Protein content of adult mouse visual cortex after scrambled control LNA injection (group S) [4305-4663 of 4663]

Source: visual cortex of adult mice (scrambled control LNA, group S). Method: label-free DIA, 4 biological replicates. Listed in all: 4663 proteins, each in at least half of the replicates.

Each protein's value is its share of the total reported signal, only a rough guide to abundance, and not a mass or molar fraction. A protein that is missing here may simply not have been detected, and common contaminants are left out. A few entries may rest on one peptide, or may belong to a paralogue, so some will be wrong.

Dkc1 (H/ACA ribonucleoprotein complex subunit DKC1): 7.9 ppm; Slc5a3 (Sodium/myo-inositol cotransporter): 7.9 ppm; Bcar1 (Breast cancer anti-estrogen resistance protein 1): 7.8 ppm; Apoa4 (Apolipoprotein A-IV): 7.8 ppm; Bnip3 (BCL2/adenovirus E1B 19 kDa protein-interacting protein 3): 7.8 ppm; Dock1 (Dedicator of cytokinesis protein 1): 7.8 ppm; Miga1 (Mitoguardin 1): 7.8 ppm; Amt (Aminomethyltransferase, mitochondrial): 7.8 ppm; Dmac1 (Distal membrane-arm assembly complex protein 1): 7.8 ppm; Ppp1r3f (Protein phosphatase 1 regulatory subunit 3F): 7.8 ppm; Dhps (Deoxyhypusine synthase): 7.8 ppm; Rpe (Ribulose-phosphate 3-epimerase): 7.8 ppm; Hmgn3 (High mobility group nucleosome-binding domain-containing protein 3): 7.8 ppm; Kctd8 (BTB/POZ domain-containing protein KCTD8): 7.8 ppm; Parvb (Beta-parvin): 7.7 ppm; Inhca (Inhibitor of carbonic anhydrase): 7.7 ppm; Jakmip1 (Janus kinase and microtubule-interacting protein 1): 7.7 ppm; Ogfod1 (Prolyl 3-hydroxylase OGFOD1): 7.7 ppm; Adi1 (Acireductone dioxygenase): 7.7 ppm; Sphkap (A-kinase anchor protein SPHKAP): 7.6 ppm.
Cdk5rap3 (CDK5 regulatory subunit-associated protein 3): 7.6 ppm; Trappc14 (Trafficking protein particle complex subunit 14): 7.6 ppm; Trappc13 (Trafficking protein particle complex subunit 13): 7.6 ppm; Wdr5 (WD repeat-containing protein 5): 7.6 ppm; Rasgrp1 (RAS guanyl-releasing protein 1): 7.6 ppm; Hectd1 (E3 ubiquitin-protein ligase HECTD1): 7.5 ppm; Gsg1l (Germ cell-specific gene 1-like protein): 7.5 ppm; Mto1 (5-taurinomethyluridine-[tRNA] synthase subunit MTO1, mitochondrial): 7.5 ppm; Commd1 (COMM domain-containing protein 1): 7.5 ppm; Glipr2 (Golgi-associated plant pathogenesis-related protein 1): 7.5 ppm; Exd2 (Exonuclease 3'-5' domain-containing protein 2): 7.5 ppm; Sec23b (Protein transport protein Sec23B): 7.5 ppm; Cdk5r1 (Cyclin-dependent kinase 5 activator 1): 7.5 ppm; Ppip5k1 (Inositol hexakisphosphate and diphosphoinositol-pentakisphosphate kinase 1): 7.5 ppm; Cherp (Calcium homeostasis endoplasmic reticulum protein): 7.5 ppm; Srrm1 (Serine/arginine repetitive matrix protein 1): 7.4 ppm; Ndufaf5 (Arginine-hydroxylase NDUFAF5, mitochondrial): 7.4 ppm; Grm8 (Metabotropic glutamate receptor 8): 7.4 ppm; Nyap2 (Neuronal tyrosine-phosphorylated phosphoinositide-3-kinase adapter 2): 7.4 ppm; Ckmt2 (Creatine kinase S-type, mitochondrial): 7.4 ppm.
Wdr91 (WD repeat-containing protein 91): 7.4 ppm; Sdk2 (Protein sidekick-2): 7.3 ppm; Elovl1 (Very long chain fatty acid elongase 1): 7.3 ppm; Atp6v0e2 (V-type proton ATPase subunit e 2): 7.3 ppm; Ampd3 (AMP deaminase 3): 7.3 ppm; Ccdc9 (Coiled-coil domain-containing protein 9): 7.2 ppm; Zc3h18 (Zinc finger CCCH domain-containing protein 18): 7.2 ppm; Fbxo21 (F-box only protein 21): 7.2 ppm; Erlec1 (Endoplasmic reticulum lectin 1): 7.2 ppm; Ccar1 (Cell division cycle and apoptosis regulator protein 1): 7.2 ppm; Ncoa7 (Nuclear receptor coactivator 7): 7.2 ppm; Cnot10 (CCR4-NOT transcription complex subunit 10): 7.2 ppm; Cdk18 (Cyclin-dependent kinase 18): 7.1 ppm; Smarca5 (SWI/SNF-related matrix-associated actin-dependent regulator of chromatin subfamily A member 5): 7.1 ppm; P01636 (Ig kappa chain V-V region MOPC 149): 7.1 ppm; Prkci (Protein kinase C iota type): 7.1 ppm; Tmem240 (Transmembrane protein 240): 7.1 ppm; Lgals3bp (Galectin-3-binding protein): 7 ppm; Ilkap (Integrin-linked kinase-associated serine/threonine phosphatase 2C): 7 ppm; Selenoi (Ethanolaminephosphotransferase 1): 7 ppm.
Hbs1l (HBS1-like protein): 7 ppm; Cstf3 (Cleavage stimulation factor subunit 3): 6.9 ppm; Dock7 (Dedicator of cytokinesis protein 7): 6.9 ppm; Adar (Double-stranded RNA-specific adenosine deaminase): 6.9 ppm; Lsm7 (U6 snRNA-associated Sm-like protein LSm7): 6.9 ppm; Dnajc10 (DnaJ homolog subfamily C member 10): 6.9 ppm; Osgep (tRNA N6-adenosine threonylcarbamoyltransferase): 6.9 ppm; Tor1aip2 (Torsin-1A-interacting protein 2, isoform IFRG15): 6.8 ppm; Cpeb4 (Cytoplasmic polyadenylation element-binding protein 4): 6.8 ppm; Mia3 (Transport and Golgi organization protein 1 homolog): 6.8 ppm; Epb41 (Protein 4.1): 6.8 ppm; Yes1 (Tyrosine-protein kinase Yes): 6.8 ppm; Jcad (Junctional cadherin 5-associated protein): 6.8 ppm; Abca2 (ATP-binding cassette sub-family A member 2): 6.8 ppm; Gprasp1 (G-protein coupled receptor-associated sorting protein 1): 6.8 ppm; Ccz1 (Vacuolar fusion protein CCZ1 homolog): 6.7 ppm; Vamp7 (Vesicle-associated membrane protein 7): 6.7 ppm; Q6PIU9 (Uncharacterized protein FLJ45252 homolog): 6.7 ppm; Lemd3 (Inner nuclear membrane protein Man1): 6.7 ppm; B3gat3 (Galactosylgalactosylxylosylprotein 3-beta-glucuronosyltransferase 3): 6.7 ppm.
Slc9a7 (Sodium/hydrogen exchanger 7): 6.6 ppm; Plxnc1 (Plexin-C1): 6.6 ppm; Slc24a3 (Sodium/potassium/calcium exchanger 3): 6.6 ppm; Stau1 (Double-stranded RNA-binding protein Staufen homolog 1): 6.6 ppm; Ufl1 (E3 UFM1-protein ligase 1): 6.6 ppm; Hmbs (Porphobilinogen deaminase): 6.6 ppm; Paqr4 (Progestin and adipoQ receptor family member 4): 6.5 ppm; Sltm (SAFB-like transcription modulator): 6.5 ppm; Odr4 (Protein odr-4 homolog): 6.5 ppm; Frmd4a/Frmd4b (FERM domain-containing protein 4A): 6.5 ppm; Papss1 (Bifunctional 3'-phosphoadenosine 5'-phosphosulfate synthase 1): 6.5 ppm; Cbln4 (Cerebellin-4): 6.5 ppm; Oxnad1 (Oxidoreductase NAD-binding domain-containing protein 1): 6.5 ppm; Crip1 (Cysteine-rich protein 1): 6.5 ppm; Tapt1 (Transmembrane anterior posterior transformation protein 1): 6.4 ppm; Igkv12-41 (Immunoglobulin kappa chain variable 12-41): 6.4 ppm; Dph5 (Diphthine methyl ester synthase): 6.4 ppm; Eefsec (Selenocysteine-specific elongation factor): 6.3 ppm; Plrg1 (Pleiotropic regulator 1): 6.3 ppm; Cdkn2aip (CDKN2A-interacting protein): 6.3 ppm.
Ppp6r1 (Serine/threonine-protein phosphatase 6 regulatory subunit 1): 6.3 ppm; Pgam2 (Phosphoglycerate mutase 2): 6.3 ppm; Naa10 (N-alpha-acetyltransferase 10): 6.2 ppm; Hid1 (Protein HID1): 6.2 ppm; Ube2f (NEDD8-conjugating enzyme UBE2F): 6.2 ppm; Agtpbp1 (Cytosolic carboxypeptidase 1): 6.2 ppm; Sos1 (Son of sevenless homolog 1): 6.2 ppm; Sco2 (Protein SCO2 homolog, mitochondrial): 6.2 ppm; Agbl4 (Cytosolic carboxypeptidase 6): 6.2 ppm; Ybx3 (Y-box-binding protein 3): 6.2 ppm; Amdhd2 (N-acetylglucosamine-6-phosphate deacetylase): 6.1 ppm; Lpin2 (Phosphatidate phosphatase LPIN2): 6.1 ppm; Islr2 (Immunoglobulin superfamily containing leucine-rich repeat protein 2): 6.1 ppm; Slc6a6 (Sodium- and chloride-dependent taurine transporter): 6.1 ppm; Hcls1 (Hematopoietic lineage cell-specific protein): 6.1 ppm; Tmem132a (Transmembrane protein 132A): 6.1 ppm; Thoc2 (THO complex subunit 2): 6.1 ppm; Thnsl2 (Threonine synthase-like 2): 6.1 ppm; Podxl (Podocalyxin): 6.1 ppm; Zdhhc17 (Palmitoyltransferase ZDHHC17): 6 ppm.
Ptx3 (Pentraxin-related protein PTX3): 6 ppm; Gjb6 (Gap junction beta-6 protein): 6 ppm; Fam120b (Constitutive coactivator of peroxisome proliferator-activated receptor gamma): 6 ppm; Eppk1 (Epiplakin): 6 ppm; Kdelr1 (ER lumen protein-retaining receptor 1): 6 ppm; Cbs (Cystathionine beta-synthase): 6 ppm; Bsdc1 (BSD domain-containing protein 1): 5.9 ppm; P01796 (Ig heavy chain V-III region A4): 5.9 ppm; Hax1 (HCLS1-associated protein X-1): 5.9 ppm; Rusf1 (RUS family member 1): 5.9 ppm; Fbxo42 (F-box only protein 42): 5.9 ppm; Map4k3 (Mitogen-activated protein kinase kinase kinase kinase 3): 5.8 ppm; Traf3 (TNF receptor-associated factor 3): 5.8 ppm; Cfd (Complement factor D): 5.8 ppm; Tomm7 (Mitochondrial import receptor subunit TOM7 homolog): 5.7 ppm; Uckl1 (Uridine-cytidine kinase-like 1): 5.7 ppm; Asph (Aspartyl/asparaginyl beta-hydroxylase): 5.7 ppm; Gskip (GSK3B-interacting protein): 5.7 ppm; Mcam (Cell surface glycoprotein MUC18): 5.7 ppm; Sh2d5 (SH2 domain-containing protein 5): 5.7 ppm.
Usp22 (Ubiquitin carboxyl-terminal hydrolase 22): 5.7 ppm; Cntnap4 (Contactin-associated protein-like 4): 5.7 ppm; Sart1 (U4/U6.U5 tri-snRNP-associated protein 1): 5.6 ppm; Ccdc90b (Coiled-coil domain-containing protein 90B, mitochondrial): 5.6 ppm; Atrx (Transcriptional regulator ATRX): 5.6 ppm; Ythdf2 (YTH domain-containing family protein 2): 5.5 ppm; Bag2 (BAG family molecular chaperone regulator 2): 5.5 ppm; Ttbk1 (Tau-tubulin kinase 1): 5.5 ppm; Cnnm2 (Metal transporter CNNM2): 5.5 ppm; Adcy3 (Adenylate cyclase type 3): 5.5 ppm; B3glct (Beta-1,3-glucosyltransferase): 5.5 ppm; Miga2 (Mitoguardin 2): 5.5 ppm; Ptbp3 (Polypyrimidine tract-binding protein 3): 5.5 ppm; Serpina6 (Corticosteroid-binding globulin): 5.5 ppm; Bcap29 (B-cell receptor-associated protein 29): 5.4 ppm; Leprotl1 (Leptin receptor overlapping transcript-like 1): 5.4 ppm; Prpf3 (U4/U6 small nuclear ribonucleoprotein Prp3): 5.4 ppm; Ggact (Gamma-glutamylaminecyclotransferase): 5.4 ppm; Angel2 (Protein angel homolog 2): 5.4 ppm; Scamp2 (Secretory carrier-associated membrane protein 2): 5.4 ppm.
Cradd (Death domain-containing protein CRADD): 5.4 ppm; Tab1 (TGF-beta-activated kinase 1 and MAP3K7-binding protein 1): 5.4 ppm; Ripk4 (Receptor-interacting serine/threonine-protein kinase 4): 5.3 ppm; Shisa9 (Protein shisa-9): 5.3 ppm; Mtmr12 (Myotubularin-related protein 12): 5.3 ppm; Slc31a1 (High affinity copper uptake protein 1): 5.3 ppm; Pum2 (Pumilio homolog 2): 5.3 ppm; Ap4s1 (AP-4 complex subunit sigma-1): 5.2 ppm; Abca1 (Phospholipid-transporting ATPase ABCA1): 5.2 ppm; Otud7a (OTU domain-containing protein 7A): 5.2 ppm; Col6a1 (Collagen alpha-1(VI) chain): 5.2 ppm; Dcxr (L-xylulose reductase): 5.2 ppm; Tspan14 (Tetraspanin-14): 5.2 ppm; Lmtk2 (Serine/threonine-protein kinase LMTK2): 5.2 ppm; Nup107 (Nuclear pore complex protein Nup107): 5.2 ppm; Rdh11 (Retinol dehydrogenase 11): 5.1 ppm; Usp19 (Ubiquitin carboxyl-terminal hydrolase 19): 5.1 ppm; Ipo11 (Importin-11): 5.1 ppm; Rnf123 (E3 ubiquitin-protein ligase RNF123): 5 ppm; Ltn1 (E3 ubiquitin-protein ligase listerin): 5 ppm.
Stard3nl (STARD3 N-terminal-like protein): 5 ppm; Mios (GATOR2 complex protein MIOS): 5 ppm; Vps37b (Vacuolar protein sorting-associated protein 37B): 5 ppm; Rprd2 (Regulation of nuclear pre-mRNA domain-containing protein 2): 5 ppm; Ankle2 (Ankyrin repeat and LEM domain-containing protein 2): 5 ppm; Tars2 (Threonine--tRNA ligase, mitochondrial): 5 ppm; Eif4e2 (Eukaryotic translation initiation factor 4E type 2): 4.9 ppm; Bnip3l (BCL2/adenovirus E1B 19 kDa protein-interacting protein 3-like): 4.9 ppm; Meak7 (MTOR-associated protein MEAK7): 4.9 ppm; Pcdhb18 (Protocadherin beta-18): 4.9 ppm; Sardh (Sarcosine dehydrogenase, mitochondrial): 4.9 ppm; Pcif1 (mRNA (2'-O-methyladenosine-N(6)-)-methyltransferase): 4.9 ppm; Aqr (RNA helicase aquarius): 4.9 ppm; Otub2 (Ubiquitin thioesterase OTUB2): 4.9 ppm; Commd8 (COMM domain-containing protein 8): 4.8 ppm; Cspg4 (Chondroitin sulfate proteoglycan 4): 4.8 ppm; Irf2bp2 (Interferon regulatory factor 2-binding protein 2): 4.8 ppm; Cstf1 (Cleavage stimulation factor subunit 1): 4.8 ppm; Anxa1 (Annexin A1): 4.8 ppm; Napepld (N-acyl-phosphatidylethanolamine-hydrolyzing phospholipase D): 4.8 ppm.
Fam185a (Protein FAM185A): 4.8 ppm; Acox3 (Peroxisomal acyl-coenzyme A oxidase 3): 4.8 ppm; Fhip2a (FHF complex subunit HOOK interacting protein 2A): 4.8 ppm; Lage3 (EKC/KEOPS complex subunit Lage3): 4.7 ppm; Gdpd5 (Glycerophosphodiester phosphodiesterase domain-containing protein 5): 4.7 ppm; Clns1a (Methylosome subunit pICln): 4.7 ppm; Tspo (Translocator protein): 4.7 ppm; Disp2 (Protein dispatched homolog 2): 4.6 ppm; Mcf2l (Guanine nucleotide exchange factor DBS): 4.6 ppm; Cdk2ap1 (Cyclin-dependent kinase 2-associated protein 1): 4.6 ppm; Nup160 (Nuclear pore complex protein Nup160): 4.6 ppm; Gusb (Beta-glucuronidase): 4.5 ppm; Cul9 (Cullin-9): 4.4 ppm; Gtf3c4 (General transcription factor 3C polypeptide 4): 4.4 ppm; Ptn (Pleiotrophin): 4.4 ppm; Pxn (Paxillin): 4.4 ppm; Pdcl (Phosducin-like protein): 4.4 ppm; Chlsn (Cholesin): 4.4 ppm; Sdsl (Serine dehydratase-like): 4.3 ppm; Srd5a3 (Polyprenal reductase): 4.3 ppm.
Ptpn4 (Tyrosine-protein phosphatase non-receptor type 4): 4.3 ppm; Ormdl3 (ORM1-like protein 3): 4.3 ppm; Thoc1 (THO complex subunit 1): 4.3 ppm; Entpd5 (Ectonucleoside triphosphate diphosphohydrolase 5): 4.3 ppm; Sh3bp1 (SH3 domain-binding protein 1): 4.3 ppm; Tbl1xr1 (F-box-like/WD repeat-containing protein TBL1XR1): 4.2 ppm; Ergic2 (Endoplasmic reticulum-Golgi intermediate compartment protein 2): 4.2 ppm; Mief1 (Mitochondrial dynamics protein MID51): 4.1 ppm; Ppp1r8 (Nuclear inhibitor of protein phosphatase 1): 4.1 ppm; Oxld1 (Oxidoreductase-like domain-containing protein 1): 4.1 ppm; Galt (Galactose-1-phosphate uridylyltransferase): 4 ppm; Psmd10 (26S proteasome non-ATPase regulatory subunit 10): 4 ppm; Pds5b (Sister chromatid cohesion protein PDS5 homolog B): 4 ppm; Tubg2 (Tubulin gamma-2 chain): 4 ppm; Lgals3 (Galectin-3): 4 ppm; Ulk3 (Serine/threonine-protein kinase ULK3): 4 ppm; Sfxn4 (Sideroflexin-4): 3.9 ppm; Rnf25 (E3 ubiquitin-protein ligase RNF25): 3.9 ppm; Coq10b (Coenzyme Q-binding protein COQ10 homolog B, mitochondrial): 3.9 ppm; Anapc1 (Anaphase-promoting complex subunit 1): 3.9 ppm.
Mrps24 (Small ribosomal subunit protein uS3m): 3.9 ppm; Ttc33 (Tetratricopeptide repeat protein 33): 3.9 ppm; Smg9 (Nonsense-mediated mRNA decay factor SMG9): 3.8 ppm; Znfx1 (NFX1-type zinc finger-containing protein 1): 3.8 ppm; Serpinf1 (Pigment epithelium-derived factor): 3.8 ppm; Dnph1 (5-hydroxymethyl-dUMP N-hydrolase): 3.8 ppm; Q8K207 (Uncharacterized protein C1orf21 homolog): 3.8 ppm; Bag1 (BAG family molecular chaperone regulator 1): 3.6 ppm; Abtb3 (Ankyrin repeat- and BTB/POZ domain-containing protein 3): 3.6 ppm; Lpcat2 (Lysophosphatidylcholine acyltransferase 2): 3.5 ppm; Chat (Choline O-acetyltransferase): 3.5 ppm; Ifit1 (Antiviral innate immune response effector IFIT1): 3.5 ppm; Cand2 (Cullin-associated NEDD8-dissociated protein 2): 3.5 ppm; Bltp1 (Bridge-like lipid transfer protein family member 1): 3.5 ppm; Q8BGC1 (UPF0489 protein C5orf22 homolog): 3.4 ppm; Cbarp (Voltage-dependent calcium channel beta subunit-associated regulatory protein): 3.4 ppm; Atg4c (Cysteine protease ATG4C): 3.3 ppm; Fads1 (Acyl-CoA (8-3)-desaturase): 3.3 ppm; Kndc1 (Kinase non-catalytic C-lobe domain-containing protein 1): 3.3 ppm; Custos (Protein CUSTOS): 3.3 ppm.
Prelp (Prolargin): 3.2 ppm; Aatk (Serine/threonine-protein kinase LMTK1): 3.2 ppm; Srpk1 (SRSF protein kinase 1): 3.2 ppm; Tmem259 (Membralin): 3.1 ppm; Clpx (ATP-dependent clpX-like chaperone, mitochondrial): 3.1 ppm; Gbp5 (Guanylate-binding protein 5): 3 ppm; Tgoln1 (Trans-Golgi network integral membrane protein 1): 3 ppm; Tfip11 (Tuftelin-interacting protein 11): 2.9 ppm; Slc25a24 (Mitochondrial adenyl nucleotide antiporter SLC25A24): 2.9 ppm; Nmes1 (Normal mucosa of esophagus-specific gene 1 protein): 2.9 ppm; Use1 (Vesicle transport protein USE1): 2.9 ppm; Sec24a (Protein transport protein Sec24A): 2.9 ppm; Sun1 (SUN domain-containing protein 1): 2.9 ppm; Ss18l1 (Calcium-responsive transactivator): 2.9 ppm; Mrpl28 (Large ribosomal subunit protein bL28m): 2.8 ppm; Tnrc6b (Trinucleotide repeat-containing gene 6B protein): 2.8 ppm; Cd151 (CD151 antigen): 2.8 ppm; Pelo (Protein pelota homolog): 2.8 ppm; Cd180 (CD180 antigen): 2.7 ppm; Mal (Myelin and lymphocyte protein): 2.7 ppm.
Polr2l (DNA-directed RNA polymerases I, II, and III subunit RPABC5): 2.7 ppm; Znf771 (Zinc finger protein 771): 2.7 ppm; Nudt18 (8-oxo-dGDP phosphatase NUDT18): 2.7 ppm; Hmgn5 (High mobility group nucleosome-binding domain-containing protein 5): 2.6 ppm; Tmeff1 (Tomoregulin-1): 2.6 ppm; Pex16 (Peroxisomal membrane protein PEX16): 2.6 ppm; Cnnm3/Cnnm4 (Metal transporter CNNM3): 2.6 ppm; Lrrc4 (Leucine-rich repeat-containing protein 4): 2.6 ppm; Gprin3 (G protein-regulated inducer of neurite outgrowth 3): 2.6 ppm; Fbxo6 (F-box only protein 6): 2.6 ppm; Jph1 (Junctophilin-1): 2.5 ppm; Arl2bp (ADP-ribosylation factor-like protein 2-binding protein): 2.5 ppm; Ppp1r3g (Protein phosphatase 1 regulatory subunit 3G): 2.5 ppm; Cfb (Complement factor B): 2.4 ppm; Lpar1 (Lysophosphatidic acid receptor 1): 2.3 ppm; Mia2 (Melanoma inhibitory activity protein 2): 2.2 ppm; Lyplal1 (Lysophospholipase-like protein 1): 2.2 ppm; Ppp1r14b (Protein phosphatase 1 regulatory subunit 14B): 2.2 ppm; Kcnt1 (Potassium channel subfamily T member 1): 2.2 ppm; Mup17/Mup6/Mup11/… (Major urinary protein 17): 2.2 ppm.
Lrat (Lecithin retinol acyltransferase): 2.1 ppm; Prex2 (Phosphatidylinositol 3,4,5-trisphosphate-dependent Rac exchanger 2 protein): 2.1 ppm; Dnajc19 (Mitochondrial import inner membrane translocase subunit TIM14): 2.1 ppm; Prpf38a (Pre-mRNA-splicing factor 38A): 2.1 ppm; Bola3 (BolA-like protein 3): 2.1 ppm; Tbc1d7 (TBC1 domain family member 7): 2 ppm; Arhgap12 (Rho GTPase-activating protein 12): 2 ppm; Erbb4 (Receptor tyrosine-protein kinase erbB-4): 2 ppm; Tor1a (Torsin-1A): 2 ppm; Csnk1g2 (Casein kinase I isoform gamma-2): 1.9 ppm; Rcn3 (Reticulocalbin-3): 1.9 ppm; Slc25a32 (Solute carrier family 25 member 32): 1.9 ppm; Fv1 (Friend virus susceptibility protein 1): 1.8 ppm; Hmox1 (Heme oxygenase 1): 1.7 ppm; Nr2f2/Nr2f1 (COUP transcription factor 2): 1.7 ppm; Dop1a (Protein DOP1A): 1.6 ppm; Htr2a (5-hydroxytryptamine receptor 2A): 1.6 ppm; Ubxn2b (UBX domain-containing protein 2B): 1.6 ppm; Arg1 (Arginase-1): 1.6 ppm; Msmo1 (Methylsterol monooxygenase 1): 1.6 ppm.
Pde8a (High affinity cAMP-specific and IBMX-insensitive 3',5'-cyclic phosphodiesterase 8A): 1.5 ppm; Igfbp7 (Insulin-like growth factor-binding protein 7): 1.5 ppm; Pde10a (cAMP and cAMP-inhibited cGMP 3',5'-cyclic phosphodiesterase 10A): 1.5 ppm; Szt2 (KICSTOR complex protein SZT2): 1.5 ppm; Anapc5 (Anaphase-promoting complex subunit 5): 1.4 ppm; Dvl1 (Segment polarity protein dishevelled homolog DVL-1): 1.3 ppm; Sntb1 (Beta-1-syntrophin): 1.3 ppm; Dop1b (Protein DOP1B): 1.3 ppm; Borcs6 (BLOC-1-related complex subunit 6): 1.2 ppm; P33monox (Putative monooxygenase p33MONOX): 1.2 ppm; Pik3cb (Phosphatidylinositol 4,5-bisphosphate 3-kinase catalytic subunit beta isoform): 1 ppm; Shc2 (SHC-transforming protein 2): 1 ppm; Ddx3y (ATP-dependent RNA helicase DDX3Y): 0.96 ppm; Ksr2 (Kinase suppressor of Ras 2): 0.95 ppm; Nav3 (Neuron navigator 3): 0.94 ppm; Lyst (Lysosomal-trafficking regulator): 0.92 ppm; Orm2 (Alpha-1-acid glycoprotein 2): 0.9 ppm; Ctr9 (RNA polymerase-associated protein CTR9 homolog): 0.75 ppm; Polr2a (DNA-directed RNA polymerase II subunit RPB1): 0.59 ppm; Mrpl30 (Large ribosomal subunit protein uL30m): 0.59 ppm.
Ndufc1 (NADH dehydrogenase [ubiquinone] 1 subunit C1, mitochondrial): 0.55 ppm; Larp7 (La-related protein 7): 0.55 ppm; Tmeff2 (Tomoregulin-2): 0.54 ppm; Yaf2 (YY1-associated factor 2): 0.5 ppm; Kctd10 (BTB/POZ domain-containing adapter for CUL3-mediated RhoA degradation protein 3): 0.5 ppm; Adra2a (Alpha-2A adrenergic receptor): 0.48 ppm; Ctdp1 (RNA polymerase II subunit A C-terminal domain phosphatase): 0.46 ppm; Q91WE4 (UPF0729 protein C18orf32 homolog): 0.35 ppm; Lima1 (LIM domain and actin-binding protein 1): 0.31 ppm; Tbc1d4 (TBC1 domain family member 4): 0.31 ppm; Tdrd3 (Tudor domain-containing protein 3): 0.26 ppm; H2bc14/H2bc9/H2bc18/… (Histone H2B type 1-M): 0.25 ppm; Znf787 (Zinc finger protein 787): 0.16 ppm; Nhsl1 (NHS-like protein 1): 0.096 ppm; Gpkow (G-patch domain and KOW motifs-containing protein): 0.078 ppm; Luzp2 (Leucine zipper protein 2): 0.055 ppm; Tnrc6c (Trinucleotide repeat-containing gene 6C protein): 0.044 ppm; Nalf1 (NALCN channel auxiliary factor 1): 0.033 ppm; Dnmt3a (DNA (cytosine-5)-methyltransferase 3A): 0.024 ppm.